## mep-1 (MOG interacting and ectopic P-granules protein 1) in Caenorhabditis elegans

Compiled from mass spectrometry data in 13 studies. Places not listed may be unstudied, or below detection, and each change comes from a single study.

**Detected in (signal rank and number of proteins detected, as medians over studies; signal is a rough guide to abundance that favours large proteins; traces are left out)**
• embryo [no. 780 of 1900 (1 study)]
• young adult [no. 2100 of 5200 (2 studies, 1400 to 2800)]
• whole animal [no. 2400 of 5200 (2 studies, 2300 to 2500)]
• whole organism [no. 2700 of 5100 (3 studies, 1900 to 3000)]
• whole body [no. 3100 of 4700 (3 studies, 1100 to 3200)]
• L4 larva [no. 3800 of 6000 (1 study)]

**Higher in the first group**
• whole Caenorhabditis elegans worms; ufd-3 mutant vs wild type: 1.7-fold (n=3)
• whole adult C. elegans worms; day 5 vs day 1 of adulthood, wild type: 1.6-fold (n=4)

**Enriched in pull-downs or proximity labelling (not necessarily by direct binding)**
• streptavidin pull-downs from Caenorhabditis elegans worms; UFD-3 TurboID pull-down vs no TurboID control: quantified only in UFD-3 TurboID (n=3)
• antiserum co-immunoprecipitations from lysate of mixed-stage Caenorhabditis elegans worms; Sip1 pull-down vs pre-immune serum control, at 20 °C: 2.2-fold (n=3)